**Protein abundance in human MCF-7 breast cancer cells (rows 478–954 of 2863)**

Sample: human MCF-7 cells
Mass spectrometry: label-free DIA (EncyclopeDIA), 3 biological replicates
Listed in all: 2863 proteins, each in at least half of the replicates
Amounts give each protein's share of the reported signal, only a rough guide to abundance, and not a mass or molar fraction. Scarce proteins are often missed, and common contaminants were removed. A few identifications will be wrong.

| gene | protein name | share (ppm) |
| --- | --- | --- |
| NQO1 | NAD(P)H dehydrogenase [quinone] 1 | 390 |
| SH3GLB2 | Endophilin-B2 | 390 |
| MAT2A | S-adenosylmethionine synthase isoform type-2 | 380 |
| ARPC4 | Actin-related protein 2/3 complex subunit 4 | 380 |
| NOP58 | Nucleolar protein 58 | 380 |
| GARS1 | Glycine--tRNA ligase | 380 |
| HSPA2 | Heat shock-related 70 kDa protein 2 | 380 |
| EIF3B | Eukaryotic translation initiation factor 3 subunit B | 380 |
| RBMXL2 | RNA-binding motif protein, X-linked-like-2 | 380 |
| HADH | Hydroxyacyl-coenzyme A dehydrogenase, mitochondrial | 380 |
| GNAS | Guanine nucleotide-binding protein G(s) subunit alpha isoforms XLas | 380 |
| PSME2 | Proteasome activator complex subunit 2 | 370 |
| NMD3 | 60S ribosomal export protein NMD3 | 370 |
| COMT | Catechol O-methyltransferase | 370 |
| NOMO3 | BOS complex subunit NOMO3 | 370 |
| INF2 | Inverted formin-2 | 370 |
| PPP1CC | Serine/threonine-protein phosphatase PP1-gamma catalytic subunit | 370 |
| AK2 | Adenylate kinase 2, mitochondrial | 370 |
| RPS19 | Small ribosomal subunit protein eS19 | 370 |
| CBX3 | Chromobox protein homolog 3 | 370 |
| NANS | N-acetylneuraminate-9-phosphate synthase | 370 |
| PSMD2 | 26S proteasome non-ATPase regulatory subunit 2 | 370 |
| RAB10 | Ras-related protein Rab-10 | 370 |
| HNRNPF | Heterogeneous nuclear ribonucleoprotein F | 360 |
| LARS1 | Leucine--tRNA ligase, cytoplasmic | 360 |
| PLIN3 | Perilipin-3 | 360 |
| RCC1 | Regulator of chromosome condensation | 360 |
| FUS | RNA-binding protein FUS | 360 |
| MYL6 | Myosin light polypeptide 6 | 360 |
| ERP44 | Endoplasmic reticulum resident protein 44 | 360 |
| RAB14 | Ras-related protein Rab-14 | 360 |
| HNRNPAB | Heterogeneous nuclear ribonucleoprotein A/B | 350 |
| PSMD6 | 26S proteasome non-ATPase regulatory subunit 6 | 350 |
| TMX1 | Thioredoxin-related transmembrane protein 1 | 350 |
| RPL9 | Large ribosomal subunit protein uL6 | 350 |
| TARS1 | Threonine--tRNA ligase 1, cytoplasmic | 350 |
| CTNNA1 | Catenin alpha-1 | 350 |
| EIF4B | Eukaryotic translation initiation factor 4B | 350 |
| NUMA1 | Nuclear mitotic apparatus protein 1 | 350 |
| PSMD5 | 26S proteasome non-ATPase regulatory subunit 5 | 350 |
| PPL | Periplakin | 350 |
| GSR | Glutathione reductase, mitochondrial | 350 |
| PTGES3 | Prostaglandin E synthase 3 | 350 |
| DCTN2 | Dynactin subunit 2 | 350 |
| OTUB1 | Ubiquitin thioesterase OTUB1 | 350 |
| RPS28 | Small ribosomal subunit protein eS28 | 350 |
| PRDX4 | Peroxiredoxin-4 | 350 |
| FIS1 | Mitochondrial fission 1 protein | 340 |
| PGLS | 6-phosphogluconolactonase | 340 |
| PSMC3 | 26S proteasome regulatory subunit 6A | 340 |
| BUB3 | Mitotic checkpoint protein BUB3 | 340 |
| RPS16 | Small ribosomal subunit protein uS9 | 340 |
| PSMA4 | Proteasome subunit alpha type-4 | 340 |
| IPO4 | Importin-4 | 340 |
| HNRNPA0 | Heterogeneous nuclear ribonucleoprotein A0 | 340 |
| SARNP | SAP domain-containing ribonucleoprotein | 340 |
| ST13 | Hsc70-interacting protein | 340 |
| TBCA | Tubulin-specific chaperone A | 340 |
| HPRT1 | Hypoxanthine-guanine phosphoribosyltransferase | 330 |
| GNB2 | Guanine nucleotide-binding protein G(I)/G(S)/G(T) subunit beta-2 | 330 |
| SFN | 14-3-3 protein sigma | 330 |
| CSDE1 | Cold shock domain-containing protein E1 | 330 |
| PSMD11 | 26S proteasome non-ATPase regulatory subunit 11 | 330 |
| VCL | Vinculin | 330 |
| TXNRD1 | Thioredoxin reductase 1, cytoplasmic | 330 |
| TOP2A | DNA topoisomerase 2-alpha | 330 |
| SARS1 | Serine--tRNA ligase, cytoplasmic | 330 |
| LMAN2 | Vesicular integral-membrane protein VIP36 | 330 |
| RANBP1 | Ran-specific GTPase-activating protein | 330 |
| CALM1 | Calmodulin-1 | 330 |
| GART | Trifunctional purine biosynthetic protein adenosine-3 | 330 |
| PPA1 | Inorganic pyrophosphatase | 330 |
| VAPB | Vesicle-associated membrane protein-associated protein B/C | 330 |
| YWHAH | 14-3-3 protein eta | 330 |
| SAR1A | Small COPII coat GTPase SAR1A | 330 |
| ANXA7 | Annexin A7 | 330 |
| SNRPE | Small nuclear ribonucleoprotein E | 330 |
| NAPA | Alpha-soluble NSF attachment protein | 330 |
| PRPF6 | Pre-mRNA-processing factor 6 | 330 |
| MUC5AC | Mucin-5AC | 330 |
| GFPT1 | Glutamine--fructose-6-phosphate aminotransferase [isomerizing] 1 | 320 |
| EMD | Emerin | 320 |
| DNM2 | Dynamin-2 | 320 |
| SRSF9 | Serine/arginine-rich splicing factor 9 | 320 |
| RAC2 | Ras-related C3 botulinum toxin substrate 2 | 320 |
| FBL | rRNA 2'-O-methyltransferase fibrillarin | 320 |
| SUB1 | Activated RNA polymerase II transcriptional coactivator p15 | 320 |
| TOR1AIP1 | Torsin-1A-interacting protein 1 | 320 |
| PPP2CB | Serine/threonine-protein phosphatase 2A catalytic subunit beta isoform | 320 |
| EIF6 | Eukaryotic translation initiation factor 6 | 320 |
| HIBADH | 3-hydroxyisobutyrate dehydrogenase, mitochondrial | 320 |
| RPS23 | Small ribosomal subunit protein uS12 | 320 |
| FHL1 | Four and a half LIM domains protein 1 | 320 |
| NSF | Vesicle-fusing ATPase | 320 |
| SLC12A2 | Solute carrier family 12 member 2 | 320 |
| NPEPPS | Puromycin-sensitive aminopeptidase | 320 |
| ABHD11 | sn-1-specific diacylglycerol lipase ABHD11 | 320 |
| FKBP3 | Peptidyl-prolyl cis-trans isomerase FKBP3 | 320 |
| PRPS2 | Ribose-phosphate pyrophosphokinase 2 | 310 |
| MAP4 | Microtubule-associated protein 4 | 310 |
| GNB3 | Guanine nucleotide-binding protein G(I)/G(S)/G(T) subunit beta-3 | 310 |
| TRIM25 | E3 ubiquitin/ISG15 ligase TRIM25 | 310 |
| RPL15 | Large ribosomal subunit protein eL15 | 310 |
| TRA2B | Transformer-2 protein homolog beta | 310 |
| PNP | Purine nucleoside phosphorylase | 310 |
| MYO1C | Unconventional myosin-Ic | 310 |
| RPS10 | Small ribosomal subunit protein eS10 | 310 |
| UNC45A | Protein unc-45 homolog A | 310 |
| PTPN1 | Tyrosine-protein phosphatase non-receptor type 1 | 310 |
| SF1 | Splicing factor 1 | 310 |
| TXN | Thioredoxin | 310 |
| MYL6B | Myosin light chain 6B | 310 |
| H2AZ1 | Histone H2A.Z | 310 |
| ANP32B | Acidic leucine-rich nuclear phosphoprotein 32 family member B | 310 |
| SUCLG2 | Succinate--CoA ligase [GDP-forming] subunit beta, mitochondrial | 310 |
| DIAPH1 | Protein diaphanous homolog 1 | 300 |
| STMN1 | Stathmin | 300 |
| TARDBP | TAR DNA-binding protein 43 | 300 |
| CORO1B | Coronin-1B | 300 |
| KYNU | Kynureninase | 300 |
| KIF5B | Kinesin-1 heavy chain | 300 |
| RAD23B | UV excision repair protein RAD23 homolog B | 300 |
| FBP2 | Fructose-1,6-bisphosphatase isozyme 2 | 300 |
| CYC1 | Cytochrome c1, heme protein, mitochondrial | 300 |
| EIF5 | Eukaryotic translation initiation factor 5 | 300 |
| NUDC | Nuclear migration protein nudC | 300 |
| SEPTIN2 | Septin-2 | 300 |
| RTCB | RNA-splicing ligase RtcB homolog | 300 |
| RPL8 | Large ribosomal subunit protein uL2 | 300 |
| ATP5F1D | ATP synthase F(1) complex subunit delta, mitochondrial | 300 |
| CUL1 | Cullin-1 | 290 |
| PFKM | ATP-dependent 6-phosphofructokinase, muscle type | 290 |
| ALYREF | THO complex subunit 4 | 290 |
| S100A13 | Protein S100-A13 | 290 |
| TUBB6 | Tubulin beta-6 chain | 290 |
| PMPCB | Mitochondrial-processing peptidase subunit beta | 290 |
| SH3BGRL3 | SH3 domain-binding glutamic acid-rich-like protein 3 | 290 |
| DCTPP1 | dCTP pyrophosphatase 1 | 290 |
| NSUN2 | RNA cytosine C(5)-methyltransferase NSUN2 | 290 |
| SPR | Sepiapterin reductase | 290 |
| EMC1 | ER membrane protein complex subunit 1 | 290 |
| ACTR1B | Beta-centractin | 290 |
| RPL32 | Large ribosomal subunit protein eL32 | 290 |
| THEM6 | Protein THEM6 | 290 |
| SMARCA5 | SWI/SNF-related matrix-associated actin-dependent regulator of chromatin subfamily A member 5 | 290 |
| UGP2 | UTP--glucose-1-phosphate uridylyltransferase | 290 |
| NME2 | Nucleoside diphosphate kinase B | 290 |
| DAZAP1 | DAZ-associated protein 1 | 290 |
| DDX46 | Probable ATP-dependent RNA helicase DDX46 | 290 |
| PSMD3 | 26S proteasome non-ATPase regulatory subunit 3 | 280 |
| LTA4H | Leukotriene A-4 hydrolase | 280 |
| PSMD1 | 26S proteasome non-ATPase regulatory subunit 1 | 280 |
| IDH3A | Isocitrate dehydrogenase [NAD] subunit alpha, mitochondrial | 280 |
| NDUFS3 | NADH dehydrogenase [ubiquinone] iron-sulfur protein 3, mitochondrial | 280 |
| RPL26 | Large ribosomal subunit protein uL24 | 280 |
| FARSB | Phenylalanine--tRNA ligase beta subunit | 280 |
| ERO1A | ERO1-like protein alpha | 280 |
| RPL35 | Large ribosomal subunit protein uL29 | 280 |
| EWSR1 | RNA-binding protein EWS | 280 |
| SURF4 | Surfeit locus protein 4 | 280 |
| LONP1 | Lon protease homolog, mitochondrial | 280 |
| TUBB3 | Tubulin beta-3 chain | 280 |
| HARS1 | Histidine--tRNA ligase, cytoplasmic | 280 |
| CLTA | Clathrin light chain A | 280 |
| ATP1B1 | Sodium/potassium-transporting ATPase subunit beta-1 | 280 |
| COX7A2 | Cytochrome c oxidase subunit 7A2, mitochondrial | 280 |
| LMNB2 | Lamin-B2 | 280 |
| HCFC1 | Host cell factor 1 | 280 |
| PTBP3 | Polypyrimidine tract-binding protein 3 | 280 |
| SUPT16H | FACT complex subunit SPT16 | 270 |
| RPL24 | Large ribosomal subunit protein eL24 | 270 |
| PSPC1 | Paraspeckle component 1 | 270 |
| MED15 | Mediator of RNA polymerase II transcription subunit 15 | 270 |
| SUCLG1 | Succinate--CoA ligase [ADP/GDP-forming] subunit alpha, mitochondrial | 270 |
| SSRP1 | FACT complex subunit SSRP1 | 270 |
| ACP1 | Low molecular weight phosphotyrosine protein phosphatase | 270 |
| PUF60 | Poly(U)-binding-splicing factor PUF60 | 270 |
| GMPS | GMP synthase [glutamine-hydrolyzing] | 270 |
| PTPA | Serine/threonine-protein phosphatase 2A activator | 270 |
| AHSA1 | Activator of 90 kDa heat shock protein ATPase homolog 1 | 270 |
| PDHB | Pyruvate dehydrogenase E1 component subunit beta, mitochondrial | 270 |
| SNRPF | Small nuclear ribonucleoprotein F | 270 |
| PDXDC1 | Pyridoxal-dependent decarboxylase domain-containing protein 1 | 260 |
| PFN2 | Profilin-2 | 260 |
| PGRMC1 | Membrane-associated progesterone receptor component 1 | 260 |
| NOP2 | 28S rRNA (cytosine(4447)-C(5))-methyltransferase | 260 |
| PCMT1 | Protein-L-isoaspartate(D-aspartate) O-methyltransferase | 260 |
| JUP | Junction plakoglobin | 260 |
| FAU | Ubiquitin-like FUBI-ribosomal protein eS30 fusion protein | 260 |
| HSP90AB4P | Putative heat shock protein HSP 90-beta 4 | 260 |
| GALK1 | Galactokinase | 260 |
| PSMC4 | 26S proteasome regulatory subunit 6B | 260 |
| RPL21 | Large ribosomal subunit protein eL21 | 260 |
| NSDHL | Sterol-4-alpha-carboxylate 3-dehydrogenase, decarboxylating | 260 |
| KHDRBS1 | KH domain-containing, RNA-binding, signal transduction-associated protein 1 | 260 |
| RAB18 | Ras-related protein Rab-18 | 260 |
| SHMT1 | Serine hydroxymethyltransferase, cytosolic | 260 |
| PCNA | Proliferating cell nuclear antigen | 260 |
| NPEPL1 | Probable aminopeptidase NPEPL1 | 260 |
| RPL10A | Large ribosomal subunit protein uL1 | 260 |
| GGCT | Gamma-glutamylcyclotransferase | 260 |
| SNRPD2 | Small nuclear ribonucleoprotein Sm D2 | 250 |
| GNAI3 | Guanine nucleotide-binding protein G(i) subunit alpha-3 | 250 |
| RBM39 | RNA-binding protein 39 | 250 |
| IMPDH2 | Inosine-5'-monophosphate dehydrogenase 2 | 250 |
| UFL1 | E3 UFM1-protein ligase 1 | 250 |
| SLC25A6 | ADP/ATP translocase 3 | 250 |
| GPD1L | Glycerol-3-phosphate dehydrogenase 1-like protein | 250 |
| HUWE1 | E3 ubiquitin-protein ligase HUWE1 | 250 |
| SNRPB | Small nuclear ribonucleoprotein-associated proteins B and B' | 250 |
| NPEPPSL1 | Puromycin-sensitive aminopeptidase-like protein | 250 |
| TUBB4B | Tubulin beta-4B chain | 250 |
| FDXR | NADPH:adrenodoxin oxidoreductase, mitochondrial | 250 |
| QARS1 | Glutamine--tRNA ligase | 250 |
| YBX1 | Y-box-binding protein 1 | 250 |
| DCXR | L-xylulose reductase | 250 |
| ECI1 | Enoyl-CoA delta isomerase 1, mitochondrial | 250 |
| PDHA1 | Pyruvate dehydrogenase E1 component subunit alpha, somatic form, mitochondrial | 250 |
| ABCF1 | ATP-binding cassette sub-family F member 1 | 250 |
| UQCRFS1P1 | Putative cytochrome b-c1 complex subunit Rieske-like protein 1 | 250 |
| EEF1B2 | Elongation factor 1-beta | 250 |
| SLC25A1 | Tricarboxylate transport protein, mitochondrial | 240 |
| HSP90AB2P | Putative heat shock protein HSP 90-beta 2 | 240 |
| UBE2M | NEDD8-conjugating enzyme Ubc12 | 240 |
| SSR4 | Translocon-associated protein subunit delta | 240 |
| ACTR1A | Alpha-centractin | 240 |
| SSBP1 | Single-stranded DNA-binding protein, mitochondrial | 240 |
| GSTK1 | Glutathione S-transferase kappa 1 | 240 |
| PPM1G | Protein phosphatase 1G | 240 |
| CHCHD2P9 | Putative coiled-coil-helix-coiled-coil-helix domain-containing protein CHCHD2P9, mitochondrial | 240 |
| SLC1A5 | Neutral amino acid transporter B(0) | 240 |
| LRRC47 | Leucine-rich repeat-containing protein 47 | 240 |
| FKBP2 | Peptidyl-prolyl cis-trans isomerase FKBP2 | 240 |
| TPT1 | Translationally-controlled tumor protein | 240 |
| CHD4 | Chromodomain-helicase-DNA-binding protein 4 | 240 |
| ALDH7A1 | Alpha-aminoadipic semialdehyde dehydrogenase | 230 |
| OAT | Ornithine aminotransferase, mitochondrial | 230 |
| ZNF185 | Zinc finger protein 185 | 230 |
| F11R | Junctional adhesion molecule A | 230 |
| DNAJB1 | DnaJ homolog subfamily B member 1 | 230 |
| RPL28 | Large ribosomal subunit protein eL28 | 230 |
| AKR1C2 | Aldo-keto reductase family 1 member C2 | 230 |
| CSRP1 | Cysteine and glycine-rich protein 1 | 230 |
| RALY | RNA-binding protein Raly | 230 |
| CNDP2 | Cytosolic non-specific dipeptidase | 230 |
| NOP56 | Nucleolar protein 56 | 230 |
| FEN1 | Flap endonuclease 1 | 230 |
| ACIN1 | Apoptotic chromatin condensation inducer in the nucleus | 230 |
| GLB1 | Beta-galactosidase | 230 |
| ANXA11 | Annexin A11 | 230 |
| SRSF10 | Serine/arginine-rich splicing factor 10 | 230 |
| SRSF6 | Serine/arginine-rich splicing factor 6 | 230 |
| ARPC5 | Actin-related protein 2/3 complex subunit 5 | 230 |
| TST | Thiosulfate sulfurtransferase | 230 |
| UBA2 | SUMO-activating enzyme subunit 2 | 220 |
| PSMD12 | 26S proteasome non-ATPase regulatory subunit 12 | 220 |
| SEC31A | Protein transport protein Sec31A | 220 |
| CLIC6 | Chloride intracellular channel protein 6 | 220 |
| DNPH1 | 5-hydroxymethyl-dUMP N-hydrolase | 220 |
| GAA | Lysosomal alpha-glucosidase | 220 |
| RNPEP | Aminopeptidase B | 220 |
| MOGS | Mannosyl-oligosaccharide glucosidase | 220 |
| HMGB3 | High mobility group protein B3 | 220 |
| PPA2 | Inorganic pyrophosphatase 2, mitochondrial | 220 |
| SQSTM1 | Sequestosome-1 | 220 |
| LCP1 | Plastin-2 | 220 |
| YARS1 | Tyrosine--tRNA ligase, cytoplasmic | 220 |
| ATP5MF | ATP synthase F(0) complex subunit f, mitochondrial | 220 |
| CAST | Calpastatin | 220 |
| ALDH5A1 | Succinate-semialdehyde dehydrogenase, mitochondrial | 220 |
| OPA1 | Dynamin-like GTPase OPA1, mitochondrial | 220 |
| NRAS | GTPase NRas | 220 |
| GRB2 | Growth factor receptor-bound protein 2 | 220 |
| SNU13 | NHP2-like protein 1 | 220 |
| APEH | Acylamino-acid-releasing enzyme | 220 |
| CUTA | Protein CutA | 220 |
| GLG1 | Golgi apparatus protein 1 | 220 |
| HEATR6 | HEAT repeat-containing protein 6 | 220 |
| NARS1 | Asparagine--tRNA ligase, cytoplasmic | 220 |
| NDUFV2 | NADH dehydrogenase [ubiquinone] flavoprotein 2, mitochondrial | 220 |
| STAU1 | Double-stranded RNA-binding protein Staufen homolog 1 | 220 |
| PSMD7 | 26S proteasome non-ATPase regulatory subunit 7 | 220 |
| GRPEL1 | GrpE protein homolog 1, mitochondrial | 210 |
| ATP5ME | ATP synthase F(0) complex subunit e, mitochondrial | 210 |
| ME1 | NADP-dependent malic enzyme | 210 |
| CKAP5 | Cytoskeleton-associated protein 5 | 210 |
| PSMB4 | Proteasome subunit beta type-4 | 210 |
| ACOT13 | Acyl-coenzyme A thioesterase 13 | 210 |
| USP14 | Ubiquitin carboxyl-terminal hydrolase 14 | 210 |
| PSMD13 | 26S proteasome non-ATPase regulatory subunit 13 | 210 |
| DBNL | Drebrin-like protein | 210 |
| AP2A2 | AP-2 complex subunit alpha-2 | 210 |
| ARPC5L | Actin-related protein 2/3 complex subunit 5-like protein | 210 |
| GOT2 | Aspartate aminotransferase, mitochondrial | 210 |
| NIBAN2 | Protein Niban 2 | 210 |
| SERPINB6 | Serpin B6 | 210 |
| FAM120A | Constitutive coactivator of PPAR-gamma-like protein 1 | 210 |
| ERMP1 | Endoplasmic reticulum metallopeptidase 1 | 210 |
| PAFAH1B3 | Platelet-activating factor acetylhydrolase IB subunit alpha1 | 210 |
| NIT2 | Omega-amidase NIT2 | 210 |
| XRN2 | 5'-3' exoribonuclease 2 | 210 |
| BOLA2 | BolA-like protein 2 | 200 |
| CORO1A | Coronin-1A | 200 |
| DRG1 | Developmentally-regulated GTP-binding protein 1 | 200 |
| SYTL2 | Synaptotagmin-like protein 2 | 200 |
| BLVRA | Biliverdin reductase A | 200 |
| EIF4H | Eukaryotic translation initiation factor 4H | 200 |
| CRIP2 | Cysteine-rich protein 2 | 200 |
| HP1BP3 | Heterochromatin protein 1-binding protein 3 | 200 |
| CTNND1 | Catenin delta-1 | 200 |
| CBX5 | Chromobox protein homolog 5 | 200 |
| EIF3I | Eukaryotic translation initiation factor 3 subunit I | 200 |
| TOMM70 | Mitochondrial import receptor subunit TOM70 | 200 |
| VPS50 | Syndetin | 200 |
| PPP2R2A | Serine/threonine-protein phosphatase 2A 55 kDa regulatory subunit B alpha isoform | 200 |
| RBM3 | RNA-binding protein 3 | 200 |
| GLO1 | Lactoylglutathione lyase | 200 |
| NDUFA4 | Cytochrome c oxidase subunit NDUFA4 | 200 |
| AKR1C3 | Aldo-keto reductase family 1 member C3 | 200 |
| MAGOH | Protein mago nashi homolog | 200 |
| NASP | Nuclear autoantigenic sperm protein | 200 |
| DNPEP | Aspartyl aminopeptidase | 200 |
| ARPC1B | Actin-related protein 2/3 complex subunit 1B | 200 |
| CHCHD3 | MICOS complex subunit MIC19 | 200 |
| RIDA | 2-iminobutanoate/2-iminopropanoate deaminase | 200 |
| PCYOX1 | Prenylcysteine oxidase 1 | 200 |
| RAB2A | Ras-related protein Rab-2A | 190 |
| ACOT7 | Cytosolic acyl coenzyme A thioester hydrolase | 190 |
| SRP72 | Signal recognition particle subunit SRP72 | 190 |
| SEPTIN7 | Septin-7 | 190 |
| NUDT21 | Cleavage and polyadenylation specificity factor subunit 5 | 190 |
| A0A0B4J2D5 |  | 190 |
| PSMB7 | Proteasome subunit beta type-7 | 190 |
| GAPVD1 | GTPase-activating protein and VPS9 domain-containing protein 1 | 190 |
| RAP1BL | Ras-related protein Rap-1b-like protein | 190 |
| NUDT5 | ADP-sugar pyrophosphatase | 190 |
| GNAI2 | Guanine nucleotide-binding protein G(i) subunit alpha-2 | 190 |
| ITGB1 | Integrin beta-1 | 190 |
| GOT1 | Aspartate aminotransferase, cytoplasmic | 190 |
| JPT1 | Jupiter microtubule associated homolog 1 | 190 |
| DPYSL2 | Dihydropyrimidinase-related protein 2 | 190 |
| CAT | Catalase | 190 |
| PC | Pyruvate carboxylase, mitochondrial | 190 |
| TNPO1 | Transportin-1 | 190 |
| RPS21 | Small ribosomal subunit protein eS21 | 190 |
| CSNK2A1 | Casein kinase II subunit alpha | 190 |
| HSPA1L | Heat shock 70 kDa protein 1-like | 190 |
| SRP68 | Signal recognition particle subunit SRP68 | 190 |
| DDX23 | Probable ATP-dependent RNA helicase DDX23 | 190 |
| PPP1CB | Serine/threonine-protein phosphatase PP1-beta catalytic subunit | 190 |
| PDLIM1 | PDZ and LIM domain protein 1 | 190 |
| SMC1A | Structural maintenance of chromosomes protein 1A | 190 |
| HSDL2 | Hydroxysteroid dehydrogenase-like protein 2 | 190 |
| ATP5PB | ATP synthase peripheral stalk subunit b, mitochondrial | 190 |
| HDAC1 | Histone deacetylase 1 | 190 |
| CLTB | Clathrin light chain B | 180 |
| DDX19A | ATP-dependent RNA helicase DDX19A | 180 |
| COX7C | Cytochrome c oxidase subunit 7C, mitochondrial | 180 |
| PDAP1 | 28 kDa heat- and acid-stable phosphoprotein | 180 |
| H1-10 | Histone H1.10 | 180 |
| MLPH | Melanophilin | 180 |
| ARL2 | ADP-ribosylation factor-like protein 2 | 180 |
| FH | Fumarate hydratase, mitochondrial | 180 |
| HINT2 | Adenosine 5'-monophosphoramidase HINT2 | 180 |
| RDH11 | Retinol dehydrogenase 11 | 180 |
| S100A10 | Protein S100-A10 | 180 |
| SNRPGP15 | Putative small nuclear ribonucleoprotein G-like protein 15 | 180 |
| ETF1 | Eukaryotic peptide chain release factor subunit 1 | 180 |
| PDXK | Pyridoxal kinase | 180 |
| PRKAR1A | cAMP-dependent protein kinase type I-alpha regulatory subunit | 180 |
| EIF5B | Eukaryotic translation initiation factor 5B | 180 |
| CACYBP | Calcyclin-binding protein | 180 |
| SFXN3 | Sideroflexin-3 | 180 |
| TPM2 | Tropomyosin beta chain | 180 |
| CTNNA2 | Catenin alpha-2 | 180 |
| WARS1 | Tryptophan--tRNA ligase, cytoplasmic | 180 |
| PSMB3 | Proteasome subunit beta type-3 | 180 |
| RAB21 | Ras-related protein Rab-21 | 180 |
| SRPRB | Signal recognition particle receptor subunit beta | 180 |
| MYG1 | MYG1 exonuclease | 180 |
| EIF3D | Eukaryotic translation initiation factor 3 subunit D | 180 |
| SRP54 | Signal recognition particle subunit SRP54 | 180 |
| NUTF2 | Nuclear transport factor 2 | 180 |
| DHCR7 | 7-dehydrocholesterol reductase | 170 |
| ACAD9 | Complex I assembly factor ACAD9, mitochondrial | 170 |
| RTRAF | RNA transcription, translation and transport factor protein | 170 |
| IVD | Isovaleryl-CoA dehydrogenase, mitochondrial | 170 |
| PYGL | Glycogen phosphorylase, liver form | 170 |
| EIF3F | Eukaryotic translation initiation factor 3 subunit F | 170 |
| EIF4G2 | Eukaryotic translation initiation factor 4 gamma 2 | 170 |
| NAMPT | Nicotinamide phosphoribosyltransferase | 170 |
| TACSTD2 | Tumor-associated calcium signal transducer 2 | 170 |
| TMED9 | Transmembrane emp24 domain-containing protein 9 | 170 |
| BPNT1 | 3'(2'),5'-bisphosphate nucleotidase 1 | 170 |
| RANGAP1 | Ran GTPase-activating protein 1 | 170 |
| BAX | Apoptosis regulator BAX | 170 |
| COPG2 | Coatomer subunit gamma-2 | 170 |
| SRM | Spermidine synthase | 170 |
| MAPRE1 | Microtubule-associated protein RP/EB family member 1 | 170 |
| LIMA1 | LIM domain and actin-binding protein 1 | 170 |
| HNRNPH2 | Heterogeneous nuclear ribonucleoprotein H2 | 170 |
| PDCD6 | Programmed cell death protein 6 | 170 |
| SRP14 | Signal recognition particle 14 kDa protein | 170 |
| RAC1 | Ras-related C3 botulinum toxin substrate 1 | 170 |
| DNMT1 | DNA (cytosine-5)-methyltransferase 1 | 170 |
| RPS4Y1 | Small ribosomal subunit protein eS4, Y isoform 1 | 170 |
| SDHB | Succinate dehydrogenase [ubiquinone] iron-sulfur subunit, mitochondrial | 170 |
| ECPAS | Proteasome adapter and scaffold protein ECM29 | 170 |
| CORO1C | Coronin-1C | 170 |
| CAPRIN1 | Caprin-1 | 170 |
| ADAR | Double-stranded RNA-specific adenosine deaminase | 170 |
| CYFIP1 | Cytoplasmic FMR1-interacting protein 1 | 170 |
| GFUS | GDP-L-fucose synthase | 170 |
| SEC13 | Protein SEC13 homolog | 170 |
| CERS2 | Ceramide synthase 2 | 170 |
| NAP1L4 | Nucleosome assembly protein 1-like 4 | 170 |
| GET3 | ATPase GET3 | 170 |
| TRMT112 | Multifunctional methyltransferase subunit TRM112-like protein | 170 |
| PTRH2 | Peptidyl-tRNA hydrolase 2, mitochondrial | 170 |
| CBX1 | Chromobox protein homolog 1 | 170 |
| LSS | Lanosterol synthase | 170 |
| TRIM33 | E3 ubiquitin-protein ligase TRIM33 | 160 |
| LUC7L2 | Putative RNA-binding protein Luc7-like 2 | 160 |
| CCDC47 | PAT complex subunit CCDC47 | 160 |
| TXNDC17 | Thioredoxin domain-containing protein 17 | 160 |
| DAP3 | Small ribosomal subunit protein mS29 | 160 |
| DNAJB11 | DnaJ homolog subfamily B member 11 | 160 |
| TPR | Nucleoprotein TPR | 160 |
| U2AF1 | Splicing factor U2AF 35 kDa subunit | 160 |
| GORASP2 | Golgi reassembly-stacking protein 2 | 160 |
| AKR1A1 | Aldo-keto reductase family 1 member A1 | 160 |
| ARL8A | ADP-ribosylation factor-like protein 8A | 160 |
| EIF3L | Eukaryotic translation initiation factor 3 subunit L | 160 |
| MESD | LRP chaperone MESD | 160 |
| SGTA | Small glutamine-rich tetratricopeptide repeat-containing protein alpha | 160 |
| UBQLN4 | Ubiquilin-4 | 160 |
| VPS35 | Vacuolar protein sorting-associated protein 35 | 160 |
| GRHPR | Glyoxylate reductase/hydroxypyruvate reductase | 160 |
| KDM1A | Lysine-specific histone demethylase 1A | 160 |
| RTN4 | Reticulon-4 | 160 |
| GLRX5 | Glutaredoxin-related protein 5, mitochondrial | 160 |
| THRAP3 | Thyroid hormone receptor-associated protein 3 | 160 |
| AIMP2 | Aminoacyl tRNA synthase complex-interacting multifunctional protein 2 | 160 |
| GTPBP4 | GTP-binding protein 4 | 160 |
| PPP1CA | Serine/threonine-protein phosphatase PP1-alpha catalytic subunit | 160 |
| GFRA1 | GDNF family receptor alpha-1 | 160 |
| GLRX3 | Glutaredoxin-3 | 160 |
| ATXN2L | Ataxin-2-like protein | 160 |
| UBE2D3 | Ubiquitin-conjugating enzyme E2 D3 | 160 |
| SCRIB | Protein scribble homolog | 160 |
| YBX3 | Y-box-binding protein 3 | 160 |
| ATP2A1 | Sarcoplasmic/endoplasmic reticulum calcium ATPase 1 | 160 |
| RPS27 | Small ribosomal subunit protein eS27 | 160 |
| ANP32CP | Putative uncharacterized protein ANP32CP | 160 |
| SNRPD1 | Small nuclear ribonucleoprotein Sm D1 | 160 |
| ARPC3 | Actin-related protein 2/3 complex subunit 3 | 160 |
| EMC2 | ER membrane protein complex subunit 2 | 160 |
| RAB27B | Ras-related protein Rab-27B | 160 |
| PITRM1 | Presequence protease, mitochondrial | 160 |
| LPCAT1 | Lysophosphatidylcholine acyltransferase 1 | 150 |
| L2HGDH | L-2-hydroxyglutarate dehydrogenase, mitochondrial | 150 |
| STRAP | Serine-threonine kinase receptor-associated protein | 150 |
| ATP2A3 | Sarcoplasmic/endoplasmic reticulum calcium ATPase 3 | 150 |
| GAN | Gigaxonin | 150 |
| CC2D1A | Coiled-coil and C2 domain-containing protein 1A | 150 |
| HMGB2 | High mobility group protein B2 | 150 |
| MTCH2 | Mitochondrial carrier homolog 2 | 150 |
| CNBP | CCHC-type zinc finger nucleic acid binding protein | 150 |
| DDRGK1 | DDRGK domain-containing protein 1 | 150 |
| PHGDH | D-3-phosphoglycerate dehydrogenase | 150 |
| DDX27 | Probable ATP-dependent RNA helicase DDX27 | 150 |
| VAPA | Vesicle-associated membrane protein-associated protein A | 150 |
| EIF2AK2 | Interferon-induced, double-stranded RNA-activated protein kinase | 150 |
| EIF2S2 | Eukaryotic translation initiation factor 2 subunit 2 | 150 |
| PHPT1 | 14 kDa phosphohistidine phosphatase | 150 |
| TACO1 | Translational activator of cytochrome c oxidase 1 | 150 |
| GRSF1 | G-rich sequence factor 1 | 150 |